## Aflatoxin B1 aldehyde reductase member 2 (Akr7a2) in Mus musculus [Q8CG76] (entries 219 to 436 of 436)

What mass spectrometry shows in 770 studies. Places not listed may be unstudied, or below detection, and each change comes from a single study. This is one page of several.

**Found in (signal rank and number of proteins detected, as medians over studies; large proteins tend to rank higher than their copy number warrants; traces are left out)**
  LLC cells: rank 1900 of 5500 (1 study)
  tail tendon: rank 1300 of 2300 (1 study)
  Ba/F3 cells: rank 1900 of 5300 (2 studies, 1300 to 2500)
  osteoclasts: rank 1600 of 3400 (1 study)
  medial prefrontal cortex: rank 1300 of 2400 (1 study)
  bone marrow-derived macrophages: rank 2000 of 5600 (10 studies, middle half 1500 to 2600)
  cortico-hippocampal neurons: rank 1600 of 3800 (1 study)
  spinal cord neural stem cells: rank 2000 of 5400 (1 study)
  gastruloids: rank 1900 of 5000 (1 study)
  CLU177 cells: rank 1700 of 4100 (1 study)
  MH22a cells: rank 2100 of 6300 (1 study)
  bone marrow: rank 2100 of 6200 (3 studies, 1600 to 2200)
  ventral tegmental area: rank 1500 of 3200 (1 study)
  Hoxb8-FL cells: rank 1400 of 2600 (1 study)
  granulosa cells: rank 1600 of 3200 (1 study)
  spinal cord stem cell cultures: rank 1900 of 4900 (1 study)
  cultured hippocampal neurons: rank 1800 of 4400 (1 study)
  CD4+ T cells: rank 2200 of 6600 (8 studies, middle half 2000 to 2600)
  aortic root: rank 1400 of 2400 (1 study)
  blood plasma: rank 1400 of 2400 (1 study)
  colon epithelium (Mus musculus with Citrobacter rodentium): rank 2200 of 6300 (1 study)
  liver sinusoidal endothelial cells: rank 2200 of 6500 (1 study)
  fibroblasts: rank 2200 of 6400 (2 studies, 1900 to 2500)
  iKras PDAC cells: rank 2000 of 5100 (1 study)
  paw skin: rank 2300 of 6900 (2 studies, 2200 to 2400)
  preMegE bone marrow progenitors: rank 1800 of 4200 (1 study)
  AML12 cells: rank 1800 of 4100 (3 studies, 1700 to 2100)
  activated CD4+ T cells: rank 1900 of 4600 (2 studies, 1600 to 2200)
  embryonic fibroblasts: rank 2100 of 5500 (23 studies, middle half 1800 to 2400)
  liver endothelial cells: rank 1900 of 4100 (1 study)
  tenocytes: rank 2300 of 6200 (1 study)
  back skin: rank 1800 of 3600 (1 study)
  Hoxb8-derived macrophages: rank 2100 of 5100 (2 studies, 1600 to 2700)
  macrophages: rank 2200 of 5500 (2 studies, 1500 to 2900)
  muscle-tendon junction: rank 1800 of 3400 (1 study)
  dentate gyrus: rank 1900 of 3800 (2 studies, 1800 to 2000)
  preosteoclasts: rank 2300 of 5600 (1 study)
  abscess interface (Mus musculus with Staphylococcus aureus): rank 1400 of 2200 (1 study)
  MIN6 cells: rank 2300 of 5600 (2 studies, 1200 to 3500)
  mammary tumor cells: rank 1600 of 2800 (2 studies, 1400 to 1900)
  gonadal white adipocytes: rank 2700 of 7600 (1 study)
  natural killer cells: rank 2100 of 4600 (2 studies, 1300 to 2900)
  MEF cells: rank 2300 of 5100 (1 study)
  pancreatic cancer cells: rank 2700 of 7100 (1 study)
  RAW264.7 cells: rank 2400 of 5300 (3 studies, 1200 to 2400)
  naive CD8+ T cells: rank 2300 of 4700 (2 studies, 2100 to 2400)
  NCU10K cells: rank 2000 of 3600 (1 study)
  T-cell blasts: rank 2200 of 4100 (1 study)
  bone marrow inflammatory monocytes: rank 2800 of 6700 (1 study)
  skin: rank 1800 of 2700 (3 studies, 1500 to 2100)
  embryo head: rank 3000 of 7400 (1 study)
  frontal cortex: rank 2600 of 5400 (2 studies, 1700 to 3400)
  lymph node T cells: rank 3000 of 7000 (1 study)
  cytotoxic T cells: rank 2900 of 6600 (5 studies, 2700 to 3600)
  CD8+ T cells: rank 2900 of 6700 (11 studies, middle half 2100 to 3800)
  embryonic stem cells: rank 2600 of 5200 (21 studies, middle half 1900 to 2800)
  bEnd.3 cells: rank 2700 of 5300 (2 studies)
  lung adenocarcinoma cells: rank 2700 of 5500 (1 study)
  lung neutrophils: rank 2300 of 4000 (2 studies, 2300 to 2400)
  tendon: rank 2200 of 3600 (1 study)
  Hoxb8-derived neutrophils: rank 2400 of 3900 (1 study)
  AML cells: rank 2800 of 5600 (1 study)
  bone marrow monocytes: rank 2500 of 4100 (1 study)
  intestinal crypts: rank 2500 of 4100 (1 study)
  leukemia stem cells: rank 3100 of 6100 (2 studies, 2500 to 3600)
  NIH-3T3 cells: rank 2900 of 5300 (6 studies, 1400 to 4500)
  E0771 cells: rank 3200 of 6000 (1 study)
  forebrain excitatory neurons: rank 2800 of 4700 (1 study)
  kidney medullary cells: rank 2700 of 4200 (1 study)
  activated splenocytes: rank 3000 of 5000 (1 study)
  pluripotent stem cells: rank 3500 of 7000 (1 study)
  bone marrow pro/pre-B cells: rank 2700 of 4200 (1 study)
  hepatoma cells: rank 4000 of 8600 (1 study)
  forearm bone: rank 3500 of 6400 (1 study)
  Pfa1 cells: rank 2800 of 4100 (1 study)
  Th17 cells: rank 3500 of 6000 (1 study)
  blood myeloid cells: rank 3700 of 6000 (1 study)
  mIMCD-3 cells: rank 3400 of 5100 (2 studies, 3300 to 3500)
  femur: rank 3900 of 6200 (1 study)
  pelvis: rank 4000 of 6100 (1 study)
  ML-1 cells: rank 4400 of 7000 (1 study)

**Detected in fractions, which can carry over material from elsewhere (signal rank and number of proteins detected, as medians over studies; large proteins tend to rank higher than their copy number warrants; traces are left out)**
  kidney, nuclear extract: rank 64 of 7200 (1 study)
  brain microvessels, microvascular fragments: rank 240 of 9100 (1 study)
  liver, nuclear extract: rank 220 of 6500 (1 study)
  liver, cytoplasm: rank 330 of 6600 (1 study)
  kidney, mitochondria: rank 180 of 1600 (1 study)
  kidney tubular epithelial cells, mitochondria: rank 200 of 1400 (1 study)
  liver, membranes: rank 380 of 3500 (1 study)
  heart, mitochondria: rank 280 of 1700 (3 studies, 260 to 450)
  liver, extracellular vesicles: rank 270 of 1400 (1 study)
  liver, post-nuclear supernatant: rank 520 of 3800 (1 study)
  T-cell blasts, exosomes: rank 490 of 3100 (1 study)
  brown adipose tissue, mitochondria: rank 600 of 4300 (1 study)
  hippocampus, cytosol: rank 810 of 7800 (1 study)
  kidney, extracted fraction: rank 440 of 2300 (1 study)
  liver, mitochondria: rank 440 of 2000 (5 studies, 310 to 580)
  retina photoreceptor segments, photoreceptor segments: rank 580 of 3000 (1 study)
  cerebral cortex, cytosol: rank 1000 of 8200 (1 study)
  embryonic stem cells, chromatin: rank 1000 of 7900 (1 study)
  lung, nuclear extract: rank 960 of 7400 (1 study)
  T-cell blasts, T-cell immunological synaptosomes: rank 720 of 3300 (1 study)
  heart, membranes: rank 940 of 4900 (1 study)
  C2C12 cells, cytoplasm: rank 1100 of 6900 (1 study)
  brain, mitochondria: rank 810 of 3100 (1 study)
  cerebral cortex, synaptosomes: rank 1300 of 8100 (1 study)
  retina outer nuclear layer, outer nuclear layer: rank 830 of 3200 (1 study)
  skeletal muscle, soluble fraction: rank 850 of 3100 (1 study)
  heart left ventricle, soluble fraction: rank 1000 of 3800 (1 study)
  hippocampus, synaptosomes: rank 1400 of 6400 (2 studies, 1300 to 1400)
  cortical neuron neurites, neurites: rank 1200 of 4500 (1 study)
  gastrocnemius muscle, soluble fraction: rank 1200 of 4300 (1 study)
  cortical neuron soma, soma: rank 1500 of 5800 (1 study)
  brain, synaptoneurosomes: rank 1300 of 4300 (1 study)
  brain endothelial cells, extracellular vesicles: rank 1400 of 4900 (1 study)
  striatum, synaptosomes: rank 1800 of 7800 (1 study)
  bone marrow, cytoplasm: rank 1800 of 7300 (1 study)
  cerebral cortex, synaptoneurosomes: rank 2200 of 8600 (1 study)
  bone marrow, membranes: rank 2200 of 8500 (1 study)

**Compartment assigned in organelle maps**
  mitochondrion: cortical neurons, primary neurons
  cytoplasm: liver

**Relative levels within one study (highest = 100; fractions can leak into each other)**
  kidney mitochondria 100, liver mitochondria 42, brown adipose tissue mitochondria 11, heart mitochondria 9
  2-cell embryo 100, 1-cell embryo 92, metaphase II oocytes 90, germinal vesicle oocytes 89, down to blastocyst 34
  right ventricle 100, left ventricle 95, left atrium 38, right atrium 38
  kidney 100, liver 66, brain 22
  kidney 100, lung 5, spleen 5, thymus 1
  4-cell embryo 100, late 2-cell embryo 86, morula 86, 8-cell embryo 85, down to blastocyst 34
  cultured microglia 100, microglia 85, BV-2 cells 37
  kidney 100, liver 64, brain 19
  kidney 100, liver 48, heart 37, skeletal muscle 34, down to bone marrow 10
  dorsal spinal cord 100, sciatic nerve 70, dorsal root ganglion 48, paw skin 42
  fractions of neural stem cells: cytosol 100, whole 50, nucleus 15
  septum 100, tectum 71, striatum 71, cerebellum 70, down to frontal cortex 47

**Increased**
  trametinib plus nintedanib (3 days) vs untreated, in secreted proteins in concentrated culture supernatant of mouse 9091 pancreatic cancer cells: 3× (n=3)
  trametinib plus nintedanib (7 days) vs untreated, in secreted proteins in concentrated culture supernatant of mouse 9091 pancreatic cancer cells: 2.2× (n=3)
  high-fat diet vs regular chow diet, 6 months, in aorta of Ldlr-deficient mice: 1.9× (n=4)
  mTOR inhibitor (2 days) vs normal E4.5, in single pre-implantation mouse embryos: 1.6× (n=5)
  FOXO inhibitor vs none, both under mTOR inhibitor for 5 days, in single pre-implantation mouse embryos: 1.6× (n=4)
  leukemia with homozygous mutant IL7R vs control pro/pre-B cells, in sorted CD45-intermediate B220-intermediate IgM-negative pro- and pre-B cell precursors from bone marrow of mice: 2.5× (n=3)
  Beng50 vs untreated, wild-type cells, in cultured mouse cells with wild-type ZNG1: 1.7× (n=4)
  120 h vs 0 h, in mouse embryonic stem cell-derived gastruloids: 1.5× (n=3)
  96 h vs 0 h, in mouse embryonic stem cell-derived gastruloids: 1.6× (n=3)
  differentiated enterocyte-like state (Wnt inhibition with IWP-2) vs crypt-like state (Wnt stimulation with CHIR99021), in mini-gut organoids grown from mouse Lgr5+ intestinal stem cells in Matrigel: 2.3× (n=3)
  differentiated (Wnt inhibition, IWP-2) vs crypt-like (Wnt stimulation, CHIR99021), in mini-gut organoids grown in Matrigel from mouse Lgr5+ intestinal stem cells: 2.3× (n=3)
  Foxn1 overexpression vs GFP control, both in normoxia, in cultured mouse keratinocytes co-cultured with dermal fibroblasts: 2.3×
  Foxn1 overexpression vs GFP control, both in hypoxia, in cultured mouse keratinocytes co-cultured with dermal fibroblasts: 1.8×
  4 weeks vs 1 week of age, in kidney of C57BL/6J mice: 2.4× (n=10)
  NPLC0393 vs no NPLC0393, both with CCl4, in liver of male C57BL/6 mice: 1.5× (n=3)
  BB94 vs DMSO, in conditioned medium of cultured pancreatic cancer cells derived from KPCP mouse tumors: 1.5× (n=3)
  cold (5 °C) vs thermoneutral (30 °C), 3 weeks, in subcutaneous white adipose tissue of male C57BL/6J mice: 1.5× (n=5)

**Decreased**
  Lactobacillus reuteri lysate vs untreated, day 8 of differentiation, in 3T3-L1 adipocytes differentiated in culture: 1.9× (n=4)
  LPS + IL-4 stimulation vs naive, in primary B cells from mouse lymph nodes, activated in culture: 2.1× (n=3)
  activated vs naive, in primary B cells from mouse lymph nodes: 2.2× (n=3)
  LPS and IL-4 (24 h) vs naive, in CD19+ B cells sorted from lymph nodes of adult C57BL/6 mice: 1.7× (n=3)
  TLR9 ligand added vs none, in wild-type B cells stimulated with anti-IgM and anti-CD40, in splenic CD23+ B cells from mice, purified and stimulated in vitro: 1.4× (n=4)
  TLR9 ligand added vs none, in Rock1 knockout B cells stimulated with anti-IgM and anti-CD40, in splenic CD23+ B cells from mice, purified and stimulated in vitro: 1.4× (n=4)
  anti-CD40 + IL-4 (40 h) vs naive, in B cells purified from lymph nodes of adult C57BL/6 mice: 1.8× (n=3)
  anti-IgM (40 h) vs naive, in B cells purified from lymph nodes of adult C57BL/6 mice: 1.6× (n=3)
  anti-IgM + anti-CD40 (40 h) vs naive, in B cells purified from lymph nodes of adult C57BL/6 mice: 1.7× (n=3)
  anti-IgM + anti-CD40 + IL-4 (40 h) vs naive, in B cells purified from lymph nodes of adult C57BL/6 mice: 2× (n=3)
  anti-IgM + IL-4 (40 h) vs naive, in B cells purified from lymph nodes of adult C57BL/6 mice: 1.7× (n=3)
  blastocyst vs full-grown oocyte, in blastocysts from C57BL/6J female x PWK/PhJ male mice, cultured in vitro from 8-cell embryos vs full-grown oocytes of C57BL/6J female mice: 4.8× (n=2)
  Compound 27 Elovl1 inhibitor (7 days) vs vehicle, in membrane fraction of bone marrow cells from INR leukemic mice co-cultured with bone marrow endothelial cells: 2.8× (n=3)
  CD3/CD28 stimulation for 48 h vs not stimulated, Foxk1 knockout, in CD8+ T cells from wild-type mice: 2.1× (n=4)
  wild-type C. rodentium-attached cells (6 dpi) vs uninfected, in EpCAM+ colonic epithelial cells sorted from distal colon of C57BL/6 mice: 1.8× (n=3)
  CRM12 C. rodentium-attached cells (6 dpi) vs uninfected, in EpCAM+ colonic epithelial cells sorted from distal colon of C57BL/6 mice: 1.5× (n=3)
  serum/LIF steady state vs 2iL ground state, in mouse E14Tg2a embryonic stem cells: 1.7× (n=3)
  2iL to serum/LIF for 3 days vs 2iL, in mouse E14Tg2a embryonic stem cells: 1.9× (n=3)
  8 weeks high-fat diet vs 8 weeks regular chow, in epididymal visceral white adipose tissue of mice: 7.7× (n=5)
  4 weeks high-fat diet then 4 weeks chow vs 8 weeks regular chow, in epididymal visceral white adipose tissue of mice: 5.1× (n=5)
  Bud23 knockout (Mck-Cre) vs Cre-negative littermate control, in hearts of 26-day-old Bud23 fl/fl mice: 1.5× (n=3)
  cardiac-specific Cox10 knockout vs wild type, in heart of young mice: 1.4× (n=5)
  day 4 neutrophils vs day 0 progenitors, control cells, in neutrophils differentiated from mouse Hoxb8 cells for 4 days vs mouse Hoxb8 cell-derived progenitors, before differentiation: 1.7× (n=3)
  LPS (24 h) vs untreated, in wild type cells, in immortalized adult-derived mouse microglial (IMG) cells: 1.7× (n=3)
  LPS (24 h) vs untreated, in Kdm5b knockout cells, in immortalized adult-derived mouse microglial (IMG) cells: 1.9× (n=3)
  Pam3CSK4 (100 ng/mL, 6 h) vs untreated, in immortalized bone-marrow-derived macrophages from mice: 2.3× (n=3)
  LPS (24 h) vs untreated, in immortalized mouse macrophages (wild type): 1.6× (n=3)
  LPS (24 h) vs untreated, in MARCKS knockout cells, in immortalized mouse macrophages with CRISPR MARCKS knockout: 1.6× (n=3)
  wild-type Citrobacter rodentium infection vs uninfected, in intestinal epithelial cells isolated from the colon of mice: 1.6× (n=2)
  unilateral ureteral obstruction vs sham operation, in kidney of adult mice: 5.5× (n=5)
  CCl4 vs olive oil control, in liver of male C57BL/6 mice: 1.7× (n=3)
  osmotic stress (sucrose 450 mosm/L, 24 h) vs control medium, both mock transfected, in mouse embryonic fibroblast (MEF) cells: 1.5× (n=5)
  4F mini-oocytes (day 21) vs in vivo fully grown oocytes, in oocyte-like cells (mini-oocytes) induced in culture from mouse embryonic stem cells vs fully grown oocytes collected from ovaries of mice: 3× (n=3)
  8F mini-oocytes (day 21) vs in vivo fully grown oocytes, in oocyte-like cells (mini-oocytes) induced in culture from mouse embryonic stem cells vs fully grown oocytes collected from ovaries of mice: 2.4× (n=3)
  24 h activation with anti-CD3/CD28 vs resting, young mice, in naive CD4+ T cells purified from spleens of mice: 1.6× (n=3)
  Pkp2 conditional knockout vs control, in right ventricle of mice: 1.5× (n=5)
  activated (CD11a-positive) vs control (CD11a-negative) CD4+ T cells, in P2rx7 knockout mice, in flow-sorted splenic CD4+ T cells from Plasmodium chabaudi-infected mice at day 6 of infection: 1.6× (n=3)

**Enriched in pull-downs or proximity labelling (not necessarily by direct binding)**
  Tfam-FLAG vs wild-type anti-FLAG pull-down, high-salt buffer, in anti-FLAG pull-downs from crude mitochondria of colon of 13-week-old mice: quantified only in FLAG high salt (n=4)
  BMAL1 pull-down vs IgG, nucleoplasmic fraction at ZT8, in pull-downs from nucleoplasmic fractions of livers of wild-type mice vs pull-downs from pooled nucleoplasmic and nucleolar fractions of livers of wild-type mice: 2.1× (n=4)
  APEX2-CCNF biotinylation with biotin-phenol vs without biotin-phenol, in streptavidin pull-downs from mouse N2a cells stably expressing myc-APEX2-CCNF: 2.5× (n=3)

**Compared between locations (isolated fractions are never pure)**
  secretory progenitors and deep crypt secretory cells vs stem cells, in Mus musculus: 2.4× lower (n=3)
  dorsal spinal cord vs dorsal root ganglia, in Mus musculus: 2.1× higher (n=6)
  RFP-positive vs reporter-negative cells, in FACS-sorted cells from mouse embryonic stem cell-derived gastruloids: 1.6× higher (n=3)
  kidney vs liver, in Mus musculus mitochondria: 2.4× higher (n=5)
  kidney vs brain, in Mus musculus: 4.5× higher (n=2)
  kidney vs brain, in Mus musculus: 5.2× higher (n=2)
  kidney vs liver, ZT4, in Mus musculus nuclear extract: 2.6× higher (n=3)
  kidney vs liver, ZT7, in Mus musculus nuclear extract: 3× higher (n=3)
  left atrium vs left ventricle, in heart tissue of mice: 2.5× lower (n=3)
  liver vs heart, in Mus musculus mitochondria: 4.5× higher (n=5)
  liver vs brain, in Mus musculus: 3× higher (n=2)
  liver vs brain, in Mus musculus: 3.4× higher (n=2)
  lung vs kidney, in Mus musculus: 20× lower (n=3)
  lung vs liver, in Mus musculus membranes: quantified only in Liver untreated (n=3)
  lung vs liver, ZT7, in Mus musculus nuclear extract: 5.7× lower (n=3)
  lung vs liver, ZT10, in Mus musculus nuclear extract: 13× lower (n=3)
  nucleus vs whole cell input, in mouse neural stem cells: 3.4× lower (n=4)
  nucleus vs cytosol, in mouse neural stem cells: 6.8× lower (n=4)
  pDC vs cDC1, in Mus musculus: 2× lower (n=4)
  pDC vs cDC2, in Mus musculus: 1.9× lower (n=4)
  preCFU-E vs preMegE, both wild type, in Mus musculus: 1.7× higher (n=3)
  outer nuclear layer vs photoreceptor segments, in control mice, in Mus musculus: 1.7× lower (n=6)
  right atrium vs right ventricle, in heart tissue of mice: 2.5× lower (n=3)
  TIS vs parental cell lysate, in Mus musculus T-cell blasts: 4.7× higher (n=3)
  exosomes vs parental cell lysate, in Mus musculus T-cell blasts: 27× higher (n=3)
  TIS vs parental cell lysate, in Mus musculus T-cell blasts: 12× higher (n=3)
  thymus vs spleen, in Mus musculus: 4.8× lower (n=3)

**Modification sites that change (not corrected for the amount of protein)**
  S40 phosphorylation (Q8CG76): P301S (PS19) tauopathy model vs wild type, in brain (anterior left hemisphere) of mice: 1.7× higher (n=4)
  S40 phosphorylation (Q8CG76): high KCl (56 mM, 5 min) vs low KCl (5.6 mM, 5 min), in cultured hippocampal neurons from mouse embryos (DIV21): 1.7× higher (n=4)